# Metalloendopeptidase (c6ast3) in Danio rerio [A0AB32TRG5]

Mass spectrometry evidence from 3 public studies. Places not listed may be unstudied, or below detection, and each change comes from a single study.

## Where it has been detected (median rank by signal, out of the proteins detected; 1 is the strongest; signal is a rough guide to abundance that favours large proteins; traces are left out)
- gastrointestinal tract  no. 44 of 1700 (1 study)
- testis  no. 130 of 1100 (1 study)
- liver  no. 1100 of 3000 (2 studies, 330 to 1900)